Title: Lipids and polar metabolites in mouse embryonic stem cells (HILIC, positive mode)

Mouse embryonic stem cells are pluripotent cells derived from the inner cell mass of the blastocyst. They can self-renew indefinitely in culture and give rise to all embryonic lineages. Cold methanol–water extracts were profiled by hydrophilic interaction chromatography with positive-mode electrospray mass spectrometry.

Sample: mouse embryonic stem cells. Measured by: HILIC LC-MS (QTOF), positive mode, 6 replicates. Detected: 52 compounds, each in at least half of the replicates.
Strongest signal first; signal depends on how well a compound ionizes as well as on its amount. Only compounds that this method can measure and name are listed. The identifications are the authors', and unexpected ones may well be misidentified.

PC 34:1
PC 32:0
PC 36:2
PC 32:1
PC 36:4
SM 34:1
PC 38:4
PC 30:0
PC 38:5
PC 34:2
PC 36:3
Creatine
PE P-36:4
PE 38:4
Taurine
PC 38:6
PC 38:3
PC 40:7
PC P-36:4
PE P-38:4
LPC 18:0
PE P-38:6
PE 38:5
LPC 16:0
PE 36:2
SM 34:2
PE P-40:6
PE 36:4
PE 34:1
PC 38:2
PC 32:2
PE 38:6
PE 40:7
LPC 18:1
Betaine
PE P-34:1
Carnitine
Sphingosine
PE 34:2
PE 36:3
PE P-36:2
SM 32:1
CAR 2:0
PE P-34:2
PE 32:1
SM 36:2
Pantothenic acid
LPC 16:1
CAR 4:0
LPC 14:0
Adenosine — seen in 4 of 6
LPE 18:1

The strongest signals come from phosphatidylcholines, led by PC 34:1, together with SM 34:1 and the polyunsaturated species PC 38:4 and PC 36:4. Creatine and taurine are the most prominent polar metabolites. Mouse ES cells are often grown on fibroblast feeders, and the study does not say whether feeders were present.